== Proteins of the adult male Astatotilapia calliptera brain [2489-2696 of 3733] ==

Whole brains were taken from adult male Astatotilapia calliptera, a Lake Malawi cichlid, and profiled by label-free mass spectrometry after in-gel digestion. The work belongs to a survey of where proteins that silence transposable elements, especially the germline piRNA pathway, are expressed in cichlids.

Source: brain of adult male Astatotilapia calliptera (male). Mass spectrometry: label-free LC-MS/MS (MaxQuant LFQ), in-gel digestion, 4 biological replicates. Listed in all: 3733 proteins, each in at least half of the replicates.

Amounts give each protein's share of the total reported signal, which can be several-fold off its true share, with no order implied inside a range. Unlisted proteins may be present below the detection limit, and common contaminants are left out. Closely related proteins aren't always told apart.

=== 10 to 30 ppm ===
  AP2-associated protein kinase (aak1a) [ENSACLP00000013677.1]
  ATP binding cassette subfamily (abcb7) [ENSACLP00000008844.1]
  adhesion regulating molecule 1 (adrm1) [ENSACLP00000012883.1]
  cytosolic carboxypeptidase (agtpbp1) [ENSACLP00000027233.1]
  adenylate kinase 3 (ak3) [ENSACLP00000032097.1]
  AKT serine/threonine kinase 1 (akt1) [ENSACLP00000004786.1]
  AKT serine/threonine kinase 2 (akt2l) [ENSACLP00000035752.1]
  adenosine monophosphate deami (ampd1) [ENSACLP00000019526.1]
  annexin A2-A-like (anxa2a) [ENSACLP00000027570.1]
  AP-1 complex subunit gamma-1- (ap1g2) [ENSACLP00000029732.1]
  adenine phosphoribosyltransfera (aprt) [ENSACLP00000009754.1]
  ADP-ribosylation factor 5-like (arf5) [ENSACLP00000037872.1]
  rho GTPase-activating protein (arhgap27) [ENSACLP00000038703.1]
  ariadne RBR E3 ubiquitin prote (arih2) [ENSACLP00000027398.1]
  arylsulfatase A (arsa) [ENSACLP00000038341.1]
  caytaxin-like (atcayb) [ENSACLP00000016076.1]
  BCL2 associated athanogene 1 (bag1) [ENSACLP00000019677.1]
  BCL2 like 1 (bcl2l1) [ENSACLP00000010478.1]
  biphenyl hydrolase like (bphl) [ENSACLP00000035353.1]
  basic leucine zipper and W2 dom (BZW1) [ENSACLP00000012969.1]
  complement component 6 (c6) [ENSACLP00000000241.1]
  receptor-type tyrosine-protein (ca16b) [ENSACLP00000016768.1]
  calcium channel, voltage-de (cacna1eb) [ENSACLP00000028675.1]
  calmodulin regulated spectr (camsap1b) [ENSACLP00000031730.1]
  cysteinyl-tRNA synthetase 2, (cars2) [ENSACLP00000010999.1]
  calcium/calmodulin dependent ser (caska) [ENSACLP00000018760.1]
  CDGSH iron sulfur domain 2 (cisd2) [ENSACLP00000027151.1]
  CKLF-like MARVEL transmembran (cmtm7) [ENSACLP00000020116.1]
  CCHC-type zinc finger, nucleic (cnbpa) [ENSACLP00000010119.1]
  contactin associated protein (CNTNAP2) [ENSACLP00000032083.1]
  Coenzyme A synthase (coasy) [ENSACLP00000011105.1]
  coenzyme Q6, monooxygenase (coq6) [ENSACLP00000034567.1]
  casein kinase I (csnk1g2a) [ENSACLP00000017319.1]
  CCCTC-binding factor (zinc finge (ctcf) [ENSACLP00000023155.1]
  cathepsin C (ctsc) [ENSACLP00000034770.1]
  cathepsin L-like (ctsf) [ENSACLP00000033084.1]
  CXADR Ig-like cell adhesion mol (cxadr) [ENSACLP00000039276.1]
  CYLD lysine 63 deubiquitinase (cylda) [ENSACLP00000025513.1]
  DCN1-like protein 1 (dcun1d2a) [ENSACLP00000002817.1]
  probable ATP-dependent RNA helic (DDX5) [ENSACLP00000004651.1]
  DEAH-box helicase 15 (dhx15) [ENSACLP00000028608.1]
  distal membrane arm assembly (dmac2l) [ENSACLP00000002793.1]
  DnaJ heat shock protein family (dnajb4) [ENSACLP00000009984.1]
  DnaJ (Hsp40) homolog, subfamily (dnajc7) [ENSACLP00000003751.1]
  dedicator of cytokinesis 3 (DOCK3) [ENSACLP00000037209.1]
  desmocollin 1 (dsc2l) [ENSACLP00000031983.1]
  dystrobrevin beta-like (dtnbb) [ENSACLP00000012264.1]
  endothelial differentiation rel (edf1) [ENSACLP00000012466.1]
  eukaryotic translation initia (eif1axb) [ENSACLP00000022708.1]
  eukaryotic translation initiation (eif2a) [ENSACLP00000014527.1]
  eukaryotic translation initiation f (eif6) [ENSACLP00000019525.1]
  ELAV like RNA binding protein 4 (elavl4) [ENSACLP00000004173.1]
  extracellular leucine-rich re (elfn2a) [ENSACLP00000014085.1]
  CXADR-like membrane protein (ENSACLP00000001818.1)
  ENSACLP00000004417.1
  oxysterol binding protein (ENSACLP00000005103.1)
  chromobox 1 (ENSACLP00000005276.1)
  dehydrogenase/reductase SDR family member 11-lik (ENSACLP00000005724.1)
  protein phosphatase 1H-like (ENSACLP00000006026.1)
  phospholipid scramblase 1-like (ENSACLP00000006329.1)
  guanine nucleotide-binding protein G(I)/G(S)/G(O) (ENSACLP00000006820.1)
  ENSACLP00000006930.1
  actin, cytoplasmic (ENSACLP00000007637.1)
  ENSACLP00000010207.1
  ENSACLP00000011000.1
  ENSACLP00000013420.1
  TRPM8 channel-associated factor homolog (ENSACLP00000016684.1)
  disco-interacting protein 2 homolog C-like (ENSACLP00000019838.1)
  serine/arginine repetitive matrix protein 2-like (ENSACLP00000020135.1)
  S100 calcium binding protein A14 (ENSACLP00000025401.1)
  rho-related GTP-binding protein RhoA-B-like (ENSACLP00000027045.1)
  serine/threonine-protein phosphatase 6 catalytic s (ENSACLP00000027227.1)
  ENSACLP00000030493.1
  vascular cell adhesion molecule 1 (ENSACLP00000030938.1)
  myosin heavy chain 2 (ENSACLP00000035606.1)
  large neutral amino acids transporter small subu (ENSACLP00000035917.1)
  ENSACLP00000036645.1
  emerin (ENSACLP00000039154.1)
  epidermal growth factor receptor (eps15) [ENSACLP00000034552.1]
  ELKS/Rab6-interacting/CAST fami (ERC1) [ENSACLP00000039277.1]
  FERM, ARHGEF and pleckstrin do (farp1) [ENSACLP00000035756.1]
  fibrillarin (fbl) [ENSACLP00000007708.1]
  putative fibroblast growth fact (fgf1a) [ENSACLP00000009951.1]
  FKBP prolyl isomerase 1B (fkbp1b) [ENSACLP00000037863.1]
  gamma-aminobutyric acid typ (gabbr1a) [ENSACLP00000015869.1]
  gamma-aminobutyric acid recep (gabrb3) [ENSACLP00000040870.1]
  glutamate decarboxylase 1-lik (gad1b) [ENSACLP00000024122.1]
  galactose mutarotase (galm) [ENSACLP00000010664.1]
  guanidinoacetate N-methyltransf (gamt) [ENSACLP00000034416.1]
  growth hormone inducible trans (GHITM) [ENSACLP00000006713.1]
  guanine nucleotide-binding pro (gng13a) [ENSACLP00000000915.1]
  glutathione peroxidase 1a (gpx1a) [ENSACLP00000018657.1]
  eukaryotic peptide chain rele (gspt1l) [ENSACLP00000017128.1]
  hyperpolarization activated cycl (hcn1) [ENSACLP00000006583.1]
  histone deacetylase 11 (hdac11) [ENSACLP00000038288.1]
  huntingtin-interacting protei (hip1rb) [ENSACLP00000035105.1]
  heterogeneous nuclear ribonucle (hnrnpl) [ENSACLP00000005490.1]
  hippocalcin-like protein 1 (hpcal1) [ENSACLP00000032808.1]
  HIV-1 Tat interactive protein (htatip2) [ENSACLP00000002626.1]
  intraflagellar transport 74 (ift74) [ENSACLP00000006649.1]
  inositol polyphosphate-5-phosp (inpp5f) [ENSACLP00000030271.1]
  inter-alpha-trypsin inhibitor (itih2) [ENSACLP00000020815.1]
  Josephin domain containing 2 (josd2) [ENSACLP00000031972.1]
  potassium voltage-gated chann (kcna1a) [ENSACLP00000003765.1]
  potassium channel tetrameri (kctd16b) [ENSACLP00000016332.1]
  LETM1 domain containing 1 (letmd1) [ENSACLP00000034817.1]
  leucine rich glioma inactivate (lgi1b) [ENSACLP00000018839.1]
  lectin, mannose binding 1 (lman1) [ENSACLP00000006732.1]
  lamin A/C (lmna) [ENSACLP00000015248.1]
  latexin (lxn) [ENSACLP00000024542.1]
  leucine zipper and CTNNBIP1 dom (lzic) [ENSACLP00000038363.1]
  membrane associated guanylate (magi1b) [ENSACLP00000024208.1]
  membrane bound O-acyltransfe (mboat7) [ENSACLP00000031497.1]
  methionine aminopeptidase 2- (metap2b) [ENSACLP00000023303.1]
  methyltransferase-like prote (METTL7A) [ENSACLP00000001811.1]
  MICOS complex subunit M (MICOS10-NBL1) [ENSACLP00000032446.1]
  metabolism of cobalamin associat (mmaa) [ENSACLP00000037828.1]
  myosin-binding protein H-like (mybphb) [ENSACLP00000000154.1]
  myeloid derived growth factor (mydgf) [ENSACLP00000032186.1]
  myosin, light chain kinase a (mylka) [ENSACLP00000015147.1]
  NAD kinase 2, mitochondrial (nadk2) [ENSACLP00000017787.1]
  NCK interacting protein with (nckipsd) [ENSACLP00000031381.1]
  neuropilin and tolloid like 2 (neto2b) [ENSACLP00000031655.1]
  neuropilin 2 (nrp2a) [ENSACLP00000041394.1]
  5,3-nucleotidase, mitochondria (NT5M) [ENSACLP00000031396.1]
  nucleoporin 214 (nup214) [ENSACLP00000012590.1]
  O-GlcNAcase (oga) [ENSACLP00000011547.1]
  protocadherin-1-like (pcdh1a) [ENSACLP00000012199.1]
  prefoldin subunit 5 (pfdn5) [ENSACLP00000001046.1]
  prefoldin subunit 6 (pfdn6) [ENSACLP00000034466.1]
  PGAM family member 5, mitochondr (pgam5) [ENSACLP00000029438.1]
  protein geranylgeranyltransf (pggt1b) [ENSACLP00000025792.1]
  phosphatidylinositol glycan an (pigs) [ENSACLP00000032030.1]
  pirin (pir) [ENSACLP00000030587.1]
  phospholipid phosphatase 6 (PLPP6) [ENSACLP00000018193.1]
  phospholipid phosphatase relat (plppr1) [ENSACLP00000037017.1]
  phospholipid phosphatase-rel (plppr4a) [ENSACLP00000033793.1]
  plexin b1b (plxnb1b) [ENSACLP00000039184.1]
  plexin b2a (plxnb2a) [ENSACLP00000020066.1]
  peptidase, mitochondrial processi (pmpcb) [ENSACLP00000017848.1]
  serine/threonine-protein pho (ppp1cab) [ENSACLP00000015119.1]
  protein phosphatase 1 regulato (ppp1r9bb) [ENSACLP00000039301.1]
  protein kinase AMP-activated c (prkaa2) [ENSACLP00000019791.1]
  protein kinase C epsilon typ (prkceb) [ENSACLP00000041143.1]
  proline rich coiled-coil 1 (prrc1) [ENSACLP00000013361.1]
  presenilin-1-like (psen1) [ENSACLP00000000448.1]
  proteasome assembly chaperone (psmg2) [ENSACLP00000021385.1]
  proteasome assembly chaperone 3 (psmg3) [ENSACLP00000007320.1]
  protein tyrosine phosphatase (ptprc) [ENSACLP00000018268.1]
  pseudouridine 5-phosphatase (pudp) [ENSACLP00000012062.1]
  pyrroline-5-carboxylate reductas (pycr3) [ENSACLP00000036536.1]
  ras-related protein Rab-18 (rab18a) [ENSACLP00000016864.1]
  RAB4A, member RAS oncogene fami (rab4a) [ENSACLP00000013388.1]
  RAB4B, member RAS oncogene fam (rab4b) [ENSACLP00000025848.1]
  ras-related protein Rab-6B-li (rab6bb) [ENSACLP00000039271.1]
  RAB GTPase activating protei (rabgap1) [ENSACLP00000034142.1]
  RAN binding protein 3 (ranbp3b) [ENSACLP00000014704.1]
  Ran GTPase activating protei (rangap1a) [ENSACLP00000020654.1]
  regulator of chromosome condensat (rcc1) [ENSACLP00000018379.1]
  receptor accessory protein 2 (reep2) [ENSACLP00000011121.1]
  repulsive guidance molecule BMP (rgma) [ENSACLP00000031627.1]
  Ras homolog, mTORC1 binding li (rhebl1) [ENSACLP00000037062.1]
  RIMS binding protein 2 (RIMBP2) [ENSACLP00000030739.1]
  ribosomal protein L36 (rpl36) [ENSACLP00000030531.1]
  SBDS ribosome maturation factor (sbds) [ENSACLP00000027605.1]
  secernin 3 (scrn3) [ENSACLP00000013846.1]
  SCY1 like pseudokinase 2 (SCYL2) [ENSACLP00000032956.1]
  short chain dehydrogenase/ (sdr16c5a) [ENSACLP00000035962.1]
  short chain dehydrogenase/redu (sdr39u1) [ENSACLP00000007857.1]
  protein transport protein Sec (SEC61A1) [ENSACLP00000035894.1]
  SH3-domain GRB2-like 3a (sh3gl3a) [ENSACLP00000038410.1]
  t-SNARE domain contain (si:ch211-208k15.1) [ENSACLP00000004338.1]
  SWI/SNF related, matrix asso (smarcc2) [ENSACLP00000000701.1]
  sphingomyelin phosphodiester (smpdl3b) [ENSACLP00000041245.1]
  synaptosome associated protei (snap47) [ENSACLP00000025445.1]
  SLIT-ROBO Rho GTPase activati (srgap2) [ENSACLP00000008270.1]
  serine and arginine rich splici (srsf4) [ENSACLP00000005353.1]
  small RNA binding exonuclease p (ssb) [ENSACLP00000015872.1]
  striatin 3 (strn3) [ENSACLP00000024861.1]
  STT3 oligosaccharyltransferase (stt3a) [ENSACLP00000039747.1]
  sulfite oxidase (suox) [ENSACLP00000005217.1]
  SPT5 homolog, DSIF elongation (supt5h) [ENSACLP00000016700.1]
  synapse-associated protein 1-li (SYAP1) [ENSACLP00000032456.1]
  vesicle associated membrane pr (sybl1) [ENSACLP00000035120.1]
  TAF15 RNA polymerase II, TATA (taf15) [ENSACLP00000010567.1]
  fructose-2,6-bisphosphatase T (tigarb) [ENSACLP00000029937.1]
  protein FAM57B-like (tlcd3bb) [ENSACLP00000014507.1]
  transmembrane 9 superfamily m (tm9sf5) [ENSACLP00000000101.1]
  transmembrane emp24 domain-con (tmed4) [ENSACLP00000009223.1]
  transmembrane protein 38A (tmem38a) [ENSACLP00000036170.1]
  thymosin beta 2 (tmsb2) [ENSACLP00000001211.1]
  troponin T type 3a (skeletal, fa (tnnt3a) [ENSACLP00000002581.1]
  trafficking protein particle co (trappc11) [ENSACLP00000006533.1]
  trafficking protein particl (trappc4) [ENSACLP00000002822.1]
  trafficking protein particl (trappc8) [ENSACLP00000007784.1]
  trio Rho guanine nucleotide ex (triob) [ENSACLP00000025955.1]
  thyroid hormone receptor int (trip12) [ENSACLP00000009580.1]
  thymidine phosphorylase (tymp) [ENSACLP00000016477.1]
  uridine monophosphate synthetas (umps) [ENSACLP00000012513.1]
  unc-13 homolog C (UNC13C) [ENSACLP00000021949.1]
  vesicle associated membrane pr (VAMP3) [ENSACLP00000009650.1]
  VPS53 subunit of GARP complex (vps53) [ENSACLP00000032436.1]
  WD repeat-containing protein (WDR47) [ENSACLP00000038030.1]
  WD repeat domain 61 (wdr61) [ENSACLP00000036578.1]
  arf-GAP domain and FG rep (zgc:114045) [ENSACLP00000009175.1]
  acylamino-acid-releasing (zgc:136971) [ENSACLP00000029047.1]
  brain-specific angiogenes (zgc:158689) [ENSACLP00000031041.1]
  alcohol dehydrogenase class-3 (zgc:77938) [ENSACLP00000014737.1]